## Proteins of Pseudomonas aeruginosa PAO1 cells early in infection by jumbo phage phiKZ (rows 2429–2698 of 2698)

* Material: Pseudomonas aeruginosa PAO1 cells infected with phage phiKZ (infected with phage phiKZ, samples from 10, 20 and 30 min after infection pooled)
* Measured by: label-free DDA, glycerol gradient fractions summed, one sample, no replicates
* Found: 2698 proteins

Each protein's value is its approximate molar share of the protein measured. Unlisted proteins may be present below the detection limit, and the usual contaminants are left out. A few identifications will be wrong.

PA5433 (N-acetyltransferase domain-containing protein): 0.86 ppm; PA3017 (Universal stress protein): 0.85 ppm; PA5293 (Probable transcriptional regulator): 0.85 ppm; PA5007 (Lipopolysaccharide kinase): 0.85 ppm; PA2160 (Probable glycosyl hydrolase): 0.84 ppm; PA1026 (Transcription elongation factor GreAB): 0.83 ppm; PA2683 (Probable serine/threonine dehydratase, degradative): 0.83 ppm; PA4718 (SecDF P1 head subdomain domain-containing protein): 0.83 ppm; PA1240 (Probable enoyl-CoA hydratase/isomerase): 0.82 ppm; selB (Selenocysteine-specific elongation factor): 0.81 ppm; gbcA (Glycine betaine monooxygenase oxygenase subunit): 0.81 ppm; PA3270 (N-acetyltransferase domain-containing protein): 0.81 ppm; pscP (Translocation protein in type III secretion): 0.81 ppm.
pvdQ (Acyl-homoserine lactone acylase PvdQ): 0.81 ppm; PA3754 (Nudix hydrolase domain-containing protein): 0.81 ppm; ubiC (Probable chorismate pyruvate-lyase): 0.8 ppm; PA0558 (Methyltransf_11 domain-containing protein): 0.8 ppm; PA1051 (Probable transporter): 0.8 ppm; PA0041 (Probable hemagglutinin): 0.8 ppm; wbpW (Mannose-1-phosphate guanylyltransferase): 0.8 ppm; PA0564 (Probable transcriptional regulator): 0.79 ppm; PA3454 (Probable acyl-CoA thiolase): 0.78 ppm; PA0951 (UPF0761 membrane protein PA0951): 0.78 ppm; PA3855 (Glutathione S-transferase family protein): 0.77 ppm; phnC1 (Phosphonates import ATP-binding protein PhnC 1): 0.77 ppm; estA (Esterase EstA): 0.77 ppm.
earP (Protein-arginine rhamnosyltransferase): 0.76 ppm; PA3995 (Probable transcriptional regulator): 0.75 ppm; PA5432 (Probable acetyltransferase): 0.75 ppm; PA1128 (Probable transcriptional regulator): 0.75 ppm; nhaP2 (K(+)/H(+) antiporter NhaP2): 0.74 ppm; L7T0M0 (PHIKZ230.2): 0.74 ppm; mltD (Membrane-bound lytic murein transglycosylase D): 0.73 ppm; PA0370 (Ribosomal RNA small subunit methyltransferase D): 0.72 ppm; PA4059 (Methyltransferase): 0.72 ppm; PA3230 (N-acetyltransferase): 0.71 ppm; Q8SCL0 (PHIKZ302): 0.7 ppm; estX (EstX): 0.7 ppm; ntrB (Histidine kinase): 0.7 ppm.
PA1243 (Histidine kinase): 0.69 ppm; PA3289 (3-isopropylmalate dehydratase): 0.68 ppm; xerD (Tyrosine recombinase XerD): 0.68 ppm; PA2764 (AB hydrolase-1 domain-containing protein): 0.68 ppm; PA0419 (Ribosomal RNA small subunit methyltransferase E): 0.68 ppm; PA0057 (Lactamase_B domain-containing protein): 0.67 ppm; PA1941 (Cytochrome c domain-containing protein): 0.67 ppm; PA4506 (Probable ATP-binding component of ABC dipeptide transporter): 0.67 ppm; PA1012 (Lactamase_B domain-containing protein): 0.67 ppm; PA3961 (Probable ATP-dependent helicase): 0.67 ppm; PA0319 (DNA-binding protein): 0.66 ppm; pcaQ (Transcriptional regulator PcaQ): 0.66 ppm; PA3559 (UDP-glucose 6-dehydrogenase): 0.65 ppm.
PA0547 (Probable transcriptional regulator): 0.65 ppm; PA4321 (DUF4350 domain-containing protein): 0.64 ppm; PA4533 (FAD/FMN-containing dehydrogenase): 0.64 ppm; PA2661 (Alpha/beta hydrolase): 0.64 ppm; PA2867 (Probable chemotaxis transducer): 0.64 ppm; PA5364 (Probable two-component response regulator): 0.64 ppm; poxA (AB hydrolase-1 domain-containing protein): 0.63 ppm; bfmR (BfmR): 0.63 ppm; PA3272 (Probable ATP-dependent DNA helicase): 0.63 ppm; PA3623 (Lipoprotein NlpD/LppB homolog): 0.62 ppm; PA3321 (Probable transcriptional regulator): 0.62 ppm; PA2728 (AAA_12 domain-containing protein): 0.61 ppm; PA5412 (Uncharacterized protein): 0.61 ppm.
morA (Motility regulator): 0.61 ppm; PA4347 (Beta-lactamase domain-containing protein): 0.61 ppm; PA5187 (Probable acyl-CoA dehydrogenase): 0.61 ppm; PA4619 (Probable c-type cytochrome): 0.6 ppm; nth (Endonuclease III): 0.6 ppm; PA0418 (Uncharacterized protein): 0.6 ppm; coaE (Dephospho-CoA kinase): 0.59 ppm; flhA (Flagellar biosynthesis protein FlhA): 0.58 ppm; PA1200 (O-methyltransferase): 0.58 ppm; plsX (Phosphate acyltransferase): 0.57 ppm; PA2813 (Probable glutathione S-transferase): 0.57 ppm; PA1263 (HTH cro/C1-type domain-containing protein): 0.56 ppm; PA3435 (Uncharacterized protein PA3435): 0.56 ppm.
PA1296 (Probable 2-hydroxyacid dehydrogenase): 0.56 ppm; PA0601 (Probable two-component response regulator): 0.55 ppm; PA3778 (Probable transcriptional regulator): 0.55 ppm; PA4223 (Probable ATP-binding component of ABC transporter): 0.55 ppm; pobA (p-hydroxybenzoate hydroxylase): 0.54 ppm; PA5109 (DUF924 domain-containing protein): 0.54 ppm; rsmC (Ribosomal RNA small subunit methyltransferase C): 0.54 ppm; PA4017 (Oxidoreductase): 0.53 ppm; PA4179 (Probable porin): 0.53 ppm; PA2353 (Cell division protein ZapE): 0.53 ppm; rodA (Peptidoglycan glycosyltransferase MrdB): 0.53 ppm; sdaA (L-serine dehydratase): 0.52 ppm; PA3352 (Flagellar protein FlgN): 0.52 ppm.
PA0170 (SiaC domain-containing protein): 0.51 ppm; pslH (PslH): 0.51 ppm; PA0602 (Probable binding protein component of ABC transporter): 0.51 ppm; PA1628 (Probable 3-hydroxyacyl-CoA dehydrogenase): 0.51 ppm; miaA (tRNA dimethylallyltransferase): 0.5 ppm; PA3883 (Probable short-chain dehydrogenase): 0.5 ppm; lpxK (Tetraacyldisaccharide 4'-kinase): 0.49 ppm; xdhB (Xanthine dehydrogenase): 0.49 ppm; rmuC (DNA recombination protein RmuC homolog): 0.48 ppm; bauA (Beta-alanine--pyruvate aminotransferase): 0.48 ppm; PA3268 (Probable TonB-dependent receptor): 0.48 ppm; PA1831 (Histidine phosphatase family protein): 0.48 ppm; PA0732 (YkuD domain-containing protein): 0.47 ppm.
PA3075 (DUF7939 domain-containing protein): 0.47 ppm; desB (Acyl-CoA delta-9-desaturase, DesB): 0.47 ppm; roxS (Histidine kinase): 0.47 ppm; pscR (Translocation protein in type III secretion): 0.47 ppm; PA0855 (DUF2804 domain-containing protein): 0.47 ppm; kdpB (Potassium-transporting ATPase ATP-binding subunit): 0.47 ppm; PA1309 (Probable transcriptional regulator): 0.46 ppm; PA2695 (DUF1615 domain-containing protein): 0.46 ppm; gacS (Histidine kinase): 0.46 ppm; PA3415 (Dihydrolipoamide acetyltransferase component of pyruvate dehydrogenase complex): 0.45 ppm; PA2527 (Probable Resistance-Nodulation-Cell Division (RND) efflux transporter): 0.45 ppm; cbrA (Histidine kinase): 0.44 ppm; lhpD (Delta(1)-pyrroline-2-carboxylate/Delta(1)-piperideine-2-carboxylate reductase): 0.44 ppm.
PA2271 (Acetyltransferase PA2271): 0.44 ppm; PA1913 (Uncharacterized protein): 0.44 ppm; PA4440 (Thioesterase domain-containing protein): 0.43 ppm; PA1516 (2-oxo-4-hydroxy-4-carboxy-5-ureidoimidazoline decarboxylase): 0.43 ppm; rimI ([Ribosomal protein S18]-alanine N-acetyltransferase): 0.43 ppm; PA2403 (PepSY domain-containing protein): 0.42 ppm; PA3345 (HPt domain-containing protein): 0.42 ppm; fkl (Probable FKBP-type 25 kDa peptidyl-prolyl cis-trans isomerase): 0.42 ppm; cobQ (Cobyric acid synthase): 0.41 ppm; tpm (Thiopurine S-methyltransferase): 0.41 ppm; PA2417 (Probable transcriptional regulator): 0.41 ppm; pvdE (Pyoverdine biosynthesis protein PvdE): 0.4 ppm; PA3228 (Probable ATP-binding/permease fusion ABC transporter): 0.4 ppm.
rnfC (Ion-translocating oxidoreductase complex subunit C): 0.4 ppm; inaA (InaA protein): 0.39 ppm; xdhA (Xanthine dehydrogenase): 0.39 ppm; tssA1 (Type VI secretion system component TssA1): 0.38 ppm; PA0394 (Pyridoxal phosphate homeostasis protein): 0.38 ppm; PA4398 (Histidine kinase): 0.38 ppm; PA3433 (Probable transcriptional regulator): 0.37 ppm; opmD (Probable outer membrane protein): 0.37 ppm; PA1365 (Probable siderophore receptor): 0.37 ppm; dnaG (DNA primase): 0.37 ppm; PA5114 (DUF2339 domain-containing protein): 0.37 ppm; PA3038 (Probable porin): 0.36 ppm; copR (Two-component response regulator, CopR): 0.36 ppm.
lolD (Lipoprotein-releasing system ATP-binding protein LolD): 0.35 ppm; metE (5-methyltetrahydropteroyltriglutamate--homocysteine methyltransferase): 0.35 ppm; phaC2 (Poly(3-hydroxyalkanoic acid) synthase 2): 0.35 ppm; hcnC (Hydrogen cyanide synthase subunit HcnC): 0.34 ppm; PA3985 (DUF218 domain-containing protein): 0.34 ppm; PA5208 (TIGR00153 family protein): 0.34 ppm; pslC (dTDP-Rha:alpha-D-Gal-diphosphoundecaprenol alpha-1,3-rhamnosyltransferase): 0.32 ppm; mifR (MifR): 0.32 ppm; PA4114 (Spermidine acetyltransferase): 0.32 ppm; Q8SCQ5 (PHIKZ257): 0.32 ppm; PA3070 (MoxR family ATPase): 0.32 ppm; PA2679 (Methyltransf_11 domain-containing protein): 0.32 ppm; PA3670 (ABC_transp_aux domain-containing protein): 0.32 ppm.
PA2789 (Transmembrane protein): 0.32 ppm; PA5094 (Probable ATP-binding component of ABC transporter): 0.32 ppm; ladS (Histidine kinase): 0.32 ppm; PA4734 (MPAB_Lcp_cat domain-containing protein): 0.31 ppm; PA0389 (Methionine biosynthesis protein MetW): 0.31 ppm; PA2896 (Probable sigma-70 factor, ECF subfamily): 0.31 ppm; PA5188 (Probable 3-hydroxyacyl-CoA dehydrogenase): 0.3 ppm; PA0657 (Probable ATPase): 0.3 ppm; PA2464 (Secreted protein): 0.3 ppm; PA2858 (ABC3 transporter permease C-terminal domain-containing protein): 0.29 ppm; PA2872 (CHAD domain-containing protein): 0.29 ppm; PA5017 (cyclic-guanylate-specific phosphodiesterase): 0.29 ppm; PA3212 (Probable ATP-binding component of ABC transporter): 0.28 ppm.
ndvB (Beta-monoglucosyldiacylglycerol synthase): 0.28 ppm; arnD (Probable 4-deoxy-4-formamido-L-arabinose-phosphoundecaprenol deformylase ArnD): 0.28 ppm; PA4520 (Probable chemotaxis transducer): 0.28 ppm; PA0344 (G domain-containing protein): 0.28 ppm; PA5231 (Probable ATP-binding/permease fusion ABC transporter): 0.28 ppm; PA5156 (Methyltranfer_dom domain-containing protein): 0.27 ppm; PA3759 (Probable aminotransferase): 0.27 ppm; bifA (cyclic-guanylate-specific phosphodiesterase): 0.27 ppm; xcpS (Type II secretion system protein F): 0.26 ppm; PA4360 (Chromosome segregation ATPase): 0.26 ppm; PA2543 (Translocation and assembly module subunit TamA): 0.26 ppm; PA4974 (Probable outer membrane protein): 0.26 ppm; creB (Two-component response regulator CreB): 0.26 ppm.
PA3933 (Probable choline transporter): 0.25 ppm; PA0172 (HAMP domain-containing protein): 0.25 ppm; PA5515 (DUF3301 domain-containing protein): 0.25 ppm; PA5346 (HDOD domain-containing protein): 0.25 ppm; PA3923 (DUF1302 domain-containing protein): 0.25 ppm; PA2525 (Probable outer membrane protein): 0.25 ppm; ambE (AMB antimetabolite synthetase AmbE): 0.24 ppm; PA2567 (Cyclic di-GMP phosphodiesterase PA2567): 0.24 ppm; PA0736 (DUF2157 domain-containing protein): 0.24 ppm; dctB (C4-dicarboxylate transport sensor protein DctB): 0.24 ppm; PA0328 (Autotransporter domain-containing protein): 0.23 ppm; PA0367 (Probable transcriptional regulator): 0.23 ppm; gloB (Hydroxyacylglutathione hydrolase): 0.23 ppm.
aroE (Shikimate dehydrogenase (NADP(+))): 0.23 ppm; PA2665 (Probable transcriptional regulator): 0.23 ppm; PA1335 (Probable two-component response regulator): 0.23 ppm; PA4374 (Probable Resistance-Nodulation-Cell Division (RND) efflux membrane fusion protein): 0.23 ppm; PA1658 (Type VI secretion system contractile sheath large subunit): 0.22 ppm; PA3758 (Probable N-acetylglucosamine-6-phosphate deacetylase): 0.22 ppm; PA4323 (DUF58 domain-containing protein): 0.22 ppm; cheB3 (Protein-glutamate methylesterase/protein-glutamine glutaminase 3): 0.21 ppm; PA3027 (Probable transcriptional regulator): 0.21 ppm; exoS (Secreted exoenzyme S): 0.21 ppm; PA4677 (Dipeptidase): 0.21 ppm; PA0716 (AAA domain-containing protein): 0.21 ppm; PA3055 (Uncharacterized protein): 0.21 ppm.
quiP (Acyl-homoserine lactone acylase QuiP): 0.2 ppm; PA4016 (Peptidase C13): 0.2 ppm; PA5545 (C4-dicarboxylate ABC transporter): 0.2 ppm; PA4787 (Probable transcriptional regulator): 0.19 ppm; PA4539 (Cell division protein ZapE): 0.19 ppm; PA3677 (Probable Resistance-Nodulation-Cell Division (RND) efflux membrane fusion protein): 0.19 ppm; PA2875 (AAA family ATPase): 0.18 ppm; PA1137 (Probable oxidoreductase): 0.18 ppm; dinB (DNA polymerase IV): 0.18 ppm; PA3739 (Probable sodium/hydrogen antiporter): 0.17 ppm; rhlI (Acyl-homoserine-lactone synthase): 0.17 ppm; fabH (Beta-ketoacyl-[acyl-carrier-protein] synthase III): 0.16 ppm; PA3891 (Probable ATP-binding component of ABC transporter): 0.16 ppm.
PA0946 (DUF2066 domain-containing protein): 0.15 ppm; PA4349 (Acyl-CoA dehydrogenase): 0.15 ppm; PA0267 (Response regulator): 0.15 ppm; PA0494 (Probable acyl-CoA carboxylase subunit): 0.15 ppm; desA (Delta-9 fatty acid desaturase, DesA): 0.14 ppm; cyaA (Adenylate cyclase): 0.14 ppm; PA1488 (Pyr_redox_2 domain-containing protein): 0.12 ppm; PA5299 (AcetylCoA_hyd_C domain-containing protein): 0.12 ppm; PA0146 (Bmp domain-containing protein): 0.12 ppm; PA0040 (POTRA domain-containing protein): 0.12 ppm; PA3312 (Probable 3-hydroxyisobutyrate dehydrogenase): 0.12 ppm; PA1760 (Probable transcriptional regulator): 0.11 ppm; mvfR (Multiple virulence factor regulator MvfR): 0.11 ppm.
PA2555 (Probable AMP-binding enzyme): 0.1 ppm; sbcD (Nuclease SbcCD subunit D): 0.1 ppm; pvdH (L-2,4-diaminobutyrate:2-ketoglutarate 4-aminotransferase, PvdH): 0.1 ppm; PA0223 (Probable dihydrodipicolinate synthetase): 0.096 ppm; PA3054 (Peptidase_M14 domain-containing protein): 0.095 ppm; phuR (Heme/hemoglobin uptake outer membrane receptor PhuR): 0.093 ppm; rbsC (Membrane protein component of ABC ribose transporter): 0.091 ppm; PA5477 (DUF2914 domain-containing protein): 0.088 ppm; PA1829 (APH domain-containing protein): 0.087 ppm; bphP (Bacteriophytochrome): 0.087 ppm; PA3760 (Phosphoenolpyruvate--protein phosphotransferase): 0.085 ppm; PA3825 (Cyclic-guanylate-specific phosphodiesterase): 0.081 ppm; PA1465 (DUF2802 domain-containing protein): 0.08 ppm.
PA1617 (Probable AMP-binding enzyme): 0.077 ppm; PA0860 (Probable ATP-binding/permease fusion ABC transporter): 0.074 ppm; PA2824 (Histidine kinase): 0.074 ppm; PA0127 (WHy domain-containing protein): 0.069 ppm; PA4523 (DUF1631 domain-containing protein): 0.067 ppm; PA2857 (Probable ATP-binding component of ABC transporter): 0.066 ppm; PA4880 (Probable bacterioferritin): 0.066 ppm; PA5378 (OpuAC domain-containing protein): 0.06 ppm; PA5029 (Probable transcriptional regulator): 0.053 ppm; PA5478 (Gate domain-containing protein): 0.046 ppm; PA2572 (Probable two-component response regulator): 0.044 ppm; PA5295 (cyclic-guanylate-specific phosphodiesterase): 0.042 ppm; PA0859 (DSBA domain-containing protein): 0.039 ppm.
PA2583 (Histidine kinase): 0.039 ppm; flhF (Flagellar biosynthesis protein FlhF): 0.038 ppm; PA2571 (Histidine kinase): 0.037 ppm; PA1939 (AAA_15 domain-containing protein): 0.034 ppm; PA2906 (Probable oxidoreductase): 0.034 ppm; kdpD (Histidine kinase): 0.031 ppm; PA2329 (Probable ATP-binding component of ABC transporter): 0.03 ppm; PA1759 (Probable transcriptional regulator): 0.024 ppm; nirF (Protein NirF): 0.023 ppm; flgL (Flagellar hook-associated protein type 3 FlgL): 0.013 ppm.